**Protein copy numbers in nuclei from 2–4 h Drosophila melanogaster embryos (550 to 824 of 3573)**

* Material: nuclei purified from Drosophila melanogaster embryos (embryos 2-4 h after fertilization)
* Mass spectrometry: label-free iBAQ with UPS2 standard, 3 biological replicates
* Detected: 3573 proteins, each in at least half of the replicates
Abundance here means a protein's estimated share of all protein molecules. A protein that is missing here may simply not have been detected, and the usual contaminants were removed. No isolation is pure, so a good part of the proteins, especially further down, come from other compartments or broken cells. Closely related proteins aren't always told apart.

Pre-mRNA-processing factor 17 (CDC40): 0.021%; Homeotic protein female sterile (fs(1)h): 0.021%; RE73180p (Su(var)2-10): 0.021%; SYHC_HUMAN_UPS Histidyl-tRNA synthetase, cytoplasmic (Chain 1-509, C terminal His tag) (P12081ups): 0.021%; Nucleoplasmin-like protein (Nlp): 0.021%; Non-histone chromosomal protein Prod (prod): 0.021%; Enhancer of mRNA-decapping protein 3 (Edc3): 0.021%; MICOS complex subunit MIC13 homolog QIL1 (QIL1): 0.021%; NTF2-related export protein (Nxt1): 0.021%; CG10565, isoform A (CG10565): 0.021%; Heterochromatin protein 5, isoform B (HP5): 0.021%; GM03767p (mRpL12): 0.021%; Signal recognition particle protein 14 (Srp14): 0.021%; U4/U6 small nuclear ribonucleoprotein Prp31 (Prp31): 0.021%; Neosin, isoform A (Neos): 0.021%; Nucleolar protein 16 (BcDNA:RE07994): 0.02%; Probable ribosome biogenesis protein RLP24 (RpL24-like): 0.02%; Cell division cycle protein 20 homolog (fzy): 0.02%.
Nucleoporin Ndc1 (Ndc1): 0.02%; Cytochrome b-c1 complex subunit 7 (UQCR-14): 0.02%; Slow as molasses, isoform B (slam): 0.02%; RNA cytidine acetyltransferase (l(1)G0020): 0.02%; Gamma-tubulin complex component 3 (Grip91): 0.02%; Kinesin-like protein (Klp3A): 0.02%; Actin-related protein 1 (Arp1): 0.02%; Cullin 4, isoform A (Cul4): 0.02%; Splicing factor U2af 38 kDa subunit (U2af38): 0.02%; Coatomer subunit beta' (beta'COP): 0.02%; Signal recognition particle subunit SRP68 (Srp68): 0.02%; Replication protein A 70 kDa DNA-binding subunit (RPA1): 0.02%; WD40 repeat-containing protein SMU1 (Smu1): 0.02%; Ribonucleoside-diphosphate reductase large subunit (RnrL): 0.02%; Integrator complex subunit 6 (IntS6): 0.02%; CG11661-PF, isoform F (Nc73EF): 0.02%; General transcription factor IIH subunit 1 (Tfb1): 0.02%; Mediator of RNA polymerase II transcription subunit 27 (MED27): 0.019%.
FI06908p (HP1b): 0.019%; CG1518, isoform A (CG1518): 0.019%; DNA replication licensing factor Mcm5 (Mcm5): 0.019%; Ubiquitin carboxyl-terminal hydrolase 39 (Usp39): 0.019%; SOSS complex subunit C homolog (CG42374): 0.019%; Probable ATP-dependent RNA helicase pitchoune (pit): 0.019%; Activator protein 4 (crp): 0.019%; 60S ribosome subunit biogenesis protein NIP7 homolog (CG7006): 0.019%; LD41978p (Dmel\CG11964): 0.019%; CG4788, isoform A (CG4788-RA): 0.019%; ER membrane protein complex subunit 6 (EMC6): 0.019%; ATP-dependent RNA helicase DHX33 (ath): 0.019%; FI07923p (Karybeta3): 0.019%; FI05332p (l(3)72Dn): 0.019%; Cell division cycle 27 ortholog, isoform A (Cdc27): 0.019%; G2/mitotic-specific cyclin-B (CycB): 0.019%; Symplekin (Sym): 0.019%; General transcription factor IIF subunit 2 (TfIIFbeta): 0.019%.
Mediator of RNA polymerase II transcription subunit 11 (MED11): 0.019%; Coatomer subunit gamma (gammaCOP): 0.019%; LD45195p (Non2): 0.019%; Probable rRNA-processing protein EBP2 homolog (CG1542): 0.019%; CG8735, isoform A (CG8735): 0.019%; Mediator of RNA polymerase II transcription subunit 6 (MED6): 0.019%; LD31631p (msi): 0.019%; Integrator complex subunit 12 (IntS12): 0.019%; CG13277 (CG13277): 0.019%; Mediator of RNA polymerase II transcription subunit 18 (MED18): 0.019%; RNA-binding protein squid (sqd): 0.019%; SD06427p (CG9799): 0.019%; Signal recognition particle 54 kDa protein (Srp54k): 0.018%; Apontic (apt): 0.018%; Nucleosome-remodeling factor subunit NURF301 (E(bx)): 0.018%; RNA-splicing ligase RtcB homolog (RtcB): 0.018%; Elongin B (EloB): 0.018%; DNA-directed RNA polymerases I and III subunit RPAC1 (Polr1C): 0.018%.
Stress-induced-phosphoprotein 1 (Stip1): 0.018%; CG6479, isoform C (CG6479): 0.018%; RNA polymerase II transcriptional coactivator (Ssb-c31a): 0.018%; La-related protein 1 (larp): 0.018%; AT01533p (Tmem214): 0.018%; SR protein kinase 1 (SRPK): 0.018%; Mediator of RNA polymerase II transcription subunit 15 (MED15): 0.018%; CG6686-PB, isoform B (CG6686): 0.018%; Poly(A) polymerase (hrg): 0.018%; CG9667, isoform B (CG9667): 0.018%; Flap endonuclease 1 (Fen1): 0.018%; Pre-mRNA-splicing regulator female-lethal(2)D (fl(2)d): 0.018%; Ribosome production factor 2 homolog (Non3): 0.018%; Coatomer subunit epsilon (epsilonCOP): 0.018%; CG17454, isoform A (CG17454): 0.018%; CG1737, isoform B (CG1737-RA): 0.018%; GST-containing FLYWCH zinc-finger protein (gfzf): 0.018%; Integrator complex subunit 11 (IntS11): 0.018%.
Gem-associated protein 5 (rig): 0.018%; Lethal (2) k09913, isoform G (l(2)k09913): 0.018%; SD07741p (Srrm234): 0.018%; Nipped-B protein (Nipped-B): 0.018%; CG11444, isoform A (CG11444): 0.018%; CG2970, isoform A (CG2970): 0.018%; AcGAP protein (tum): 0.018%; CG13887, isoform C (CG13887): 0.018%; Protein bottleneck (bnk): 0.017%; CG8108, isoform A (CG8108): 0.017%; Probable cleavage and polyadenylation specificity factor subunit 2 (Cpsf100): 0.017%; Optic atrophy 1 ortholog, isoform D (Opa1): 0.017%; Hangover, isoform C (hang): 0.017%; DNA replication licensing factor MCM4 (dpa): 0.017%; Origin recognition complex subunit 4 (Orc4): 0.017%; Ataxin-2 homolog (Atx2): 0.017%; CG10139, isoform A (CG10139): 0.017%; Brahma associated protein 170kD (Bap170): 0.017%.
LD47550p (Dmel\CG1671): 0.017%; Cyclin-dependent kinase 12 (Cdk12): 0.017%; Probable ATP-dependent RNA helicase DDX46 (Prp5): 0.017%; Enhancer of mRNA-decapping protein 4 homolog (Ge-1): 0.017%; Signal recognition particle receptor subunit beta (SrpRbeta): 0.017%; Early boundary activity protein 1 (Elba1): 0.017%; ATP-dependent RNA helicase DHX8 (pea): 0.017%; Myosin regulatory light chain sqh (sqh): 0.017%; RING-box protein 1A (Roc1a): 0.017%; Transitional endoplasmic reticulum ATPase TER94 (TER94): 0.017%; EG:25E8.3 protein (EG:25E8.3): 0.017%; Enhanced level of genomic instability 1 (elg1): 0.017%; Ubiquitin carboxyl-terminal hydrolase 36 (scny): 0.017%; Protein crooked neck (crn): 0.017%; LD24704p (Dmel\CG16903): 0.017%; Transcription elongation factor SPT5 (Spt5): 0.017%; Mediator of RNA polymerase II transcription subunit 7 (MED7): 0.017%; EG:100G10.3 protein (eIF2B-beta): 0.017%.
Enhancer of yellow 2 transcription factor (e(y)2): 0.017%; Chorion protein S36 (Cp36): 0.017%; LD17611p (U3-55K): 0.017%; LD34461p (Tom20): 0.016%; Puff-specific protein Bx42 (Bx42): 0.016%; Precursor RNA processing 3, isoform A (Prp3): 0.016%; mRNA export factor Gle1 (Gle1): 0.016%; Cleavage and polyadenylation specificity factor subunit 4 (Clp): 0.016%; Surfeit locus protein 6 homolog (Surf6): 0.016%; Pre-mRNA-splicing factor syf1 homolog (fand): 0.016%; Origin recognition complex subunit 2 (Orc2): 0.016%; LD24968p (Dmel\CG3847): 0.016%; LP07727p (Dmel\CG2063): 0.016%; Pre-mRNA-splicing factor RBM22 (Dmel\CG14641): 0.016%; CG10777, isoform B (CG10777): 0.016%; CG15019, isoform B (CG15019): 0.016%; Serine/threonine-protein phosphatase PP2A (mts): 0.016%; Peptidyl-prolyl cis-trans isomerase (cg11777): 0.016%.
DNA replication licensing factor Mcm3 (Mcm3): 0.016%; Mediator of RNA polymerase II transcription subunit 10 (MED10): 0.016%; Telomerase Cajal body protein 1 homolog (WDR79): 0.016%; Mediator of RNA polymerase II transcription subunit 31 (MED31): 0.016%; Dek, isoform A (Dek): 0.016%; Coatomer subunit beta (betaCOP): 0.016%; NADH-ubiquinone oxidoreductase chain 1 (mt:ND1): 0.016%; CG1703, isoform A (CG1703): 0.016%; Transcription initiation factor TFIID subunit 12 (Taf12): 0.016%; LD36945p (Dmel\CG16812): 0.016%; Mediator of RNA polymerase II transcription subunit 20 (MED20): 0.016%; Signal recognition particle subunit SRP72 (Srp72): 0.016%; Transcription initiation factor TFIID subunit 10b (Taf10b): 0.016%; Mitochondrial import receptor subunit TOM40 homolog 1 (Tom40): 0.016%; 205 kDa microtubule-associated protein (Map205): 0.016%; Centrosomin, isoform L (cnn): 0.016%; GM01970p (Rrp46): 0.016%; Ribosome biogenesis protein BRX1 homolog (CG11583): 0.016%.
Protein MAK16 homolog (Rbm13): 0.016%; CG3446, isoform B (ND-B16.6): 0.016%; Cyclin-dependent kinase 7 (Cdk7): 0.016%; No circadian temperature entrainment, isoform D (nocte): 0.016%; Ribosomal RNA processing protein 1 homolog (Nnp-1): 0.016%; Protein asunder (Asun): 0.016%; Sin3A, isoform H (Sin3A): 0.016%; Protein wech (wech): 0.016%; Lysine-specific demethylase 5 (Kdm5): 0.016%; Rox8, isoform B (Rox8): 0.015%; ATP-dependent RNA helicase (cg9143): 0.015%; Nuclear RNA export factor 1 (sbr): 0.015%; CG8844 protein (ND-PDSW): 0.015%; RNA-binding protein 42 (Dmel\CG2931): 0.015%; Early boundary activity protein 3 (Elba3): 0.015%; Cytochrome b-c1 complex subunit 9 (ox): 0.015%; Ribosomal RNA-processing protein 8 (CG7137): 0.015%; Terminal uridylyltransferase Tailor (Tailor): 0.015%.
CG7182, isoform A (CG7182): 0.015%; DNA-directed RNA polymerase II subunit RPB9 (Polr2I): 0.015%; CG14213-PA, isoform A (Rcd-1): 0.015%; Mediator of RNA polymerase II transcription subunit 17 (MED17): 0.015%; Insulator binding factor 2 (Ibf2): 0.015%; Mediator of RNA polymerase II transcription subunit 19 (MED19): 0.015%; Inner nuclear membrane protein Man1 (MAN1): 0.015%; Serine/threonine-protein kinase ATM (tefu): 0.015%; GH01043p (Dmel\CG8064): 0.015%; CG43736, isoform I (CG43736): 0.015%; Protein Peter pan (ppan): 0.015%; RE59232p (CG7477): 0.015%; Integrator complex subunit 7 (defl): 0.015%; CG3679, isoform A (CG3679): 0.015%; Ribosome biogenesis regulatory protein (BcDNA:LD24586): 0.015%; CG5199, isoform A (CG5199-RA): 0.015%; Eukaryotic peptide chain release factor subunit 1 (eRF1): 0.015%; Nicalin (CG4972-RA): 0.015%.
CG32067-PC, isoform C (simj): 0.015%; poly(A)-specific ribonuclease (twin): 0.015%; Origin recognition complex subunit 5 (Orc5): 0.015%; GH15225p (Ulp1): 0.015%; Ferritin heavy chain (Fer1HCH): 0.014%; Protein aubergine (aub): 0.014%; CG18067 protein (CG18067): 0.014%; Transcription initiation factor TFIID subunit 4 (Taf4): 0.014%; General transcription factor IIF subunit 1 (TfIIFalpha): 0.014%; Cleavage and polyadenylation specificity factor subunit 1 (Cpsf160): 0.014%; ATP-dependent RNA helicase DDX47 (pths): 0.014%; DNA replication licensing factor Mcm7 (Mcm7): 0.014%; Kinesin-like protein (pav): 0.014%; CG9135 protein (CG9135): 0.014%; Ubiquilin-like protein (Ubqn): 0.014%; CG7028, isoform D (CG7028): 0.014%; Titin (clone 1.14): 0.014%; Ribonuclease H2 subunit A (CG13690): 0.014%.
Nuclear cap-binding protein subunit 2 (Cbp20): 0.014%; LD28817p (Dmel\CG6962): 0.014%; Ribosome assembly factor mrt4 (RpLP0-like): 0.014%; Signal recognition particle 19 kDa protein (Srp19): 0.014%; Protein no-on-transient A (nonA-l): 0.014%; RRM domain-containing protein (cg12288): 0.014%; HEAT repeat-containing protein 1 homolog (Heatr1): 0.014%; General transcription and DNA repair factor IIH helicase/translocase subunit XPB (hay): 0.014%; DNA-directed RNA polymerase I subunit RPA2 (Polr1B): 0.014%; FI12406p (l(2)05287): 0.014%; LD35640p (Psi): 0.014%; Origin recognition complex subunit 6 (Orc6): 0.014%; NAT1, isoform D (NAT1): 0.014%; LD17962p (stwl): 0.014%; DNA replication licensing factor Mcm2 (Mcm2): 0.014%; ATP-dependent RNA helicase abstrakt (abs): 0.014%; NuA4 complex subunit EAF3 homolog (MRG15): 0.014%; Transcription activator GAGA (Trl): 0.014%.
Cell division control protein (Cdc6): 0.014%; Mediator of RNA polymerase II transcription subunit 14 (MED14): 0.014%; RNA helicase (Mtr4): 0.014%; Zinc finger protein su(Hw) (su(Hw)): 0.014%; CG12325, isoform A (CG12325): 0.014%; NADH dehydrogenase [ubiquinone] 1 subunit C2 (ND-B14.5B): 0.014%; Transcription initiation factor TFIID subunit 5 (Taf5): 0.014%; Cleavage and polyadenylation specificity factor 73 (Cpsf73): 0.014%; CTD nuclear envelope phosphatase 1 homolog (Dd): 0.014%; CG31739, isoform A (mdy): 0.014%; Mushroom-body expressed, isoform G (mub): 0.014%; ATP-dependent RNA helicase Ddx1 (Ddx1): 0.014%; Dorsal interacting protein 2 (Dlip2): 0.014%; Dynactin subunit 2 (DCTN2-p50): 0.014%; SWI/SNF-related matrix-associated actin-dependent regulator of chromatin subfamily A containing DEAD/H box 1 homolog (Etl1): 0.014%; Pre-mRNA-splicing factor 38 (Prp38): 0.014%; LD14127p (Polr1E): 0.013%; Protein nessun dorma (nesd): 0.013%.
Cullin homolog 1 (Cul1): 0.013%; Integrator complex subunit 9 (IntS9): 0.013%; LD21924p (Dmel\CG9300): 0.013%; Cathepsin L1 (CtsL1): 0.013%; Signal recognition particle receptor subunit alpha homolog (SrpRalpha): 0.013%; DNA-directed RNA polymerases I and III subunit RPAC2 (Polr1D): 0.013%; Nucleoporin NUP42 (Dmel\CG18789): 0.013%; CG30159, isoform A (CG3364): 0.013%; Metaxin-1 homolog (CG9393): 0.013%; RecQ-like DNA helicase Blm (Blm): 0.013%; Transcription initiation factor TFIID subunit 8 (Taf8): 0.013%; RE28271p (Dmel\CG5726): 0.013%; Protein penguin (peng): 0.013%; Protein clueless (clu): 0.013%; acetyl-CoA C-acyltransferase (Mtpbeta): 0.013%; CG1109, isoform A (CG1109): 0.013%; GEO09647p1 (BcDNA:RH17411): 0.013%; Zipper, isoform F (zip): 0.013%.
Spliceosome-associated protein CWC27 homolog (Dmel\CG10907): 0.013%; Insulator binding factor 1, isoform A (Ibf1): 0.013%; CG6512-PA, isoform A (CG6512): 0.013%; LD19131p (CC9): 0.013%; Structural maintenance of chromosomes protein (SMC3): 0.013%.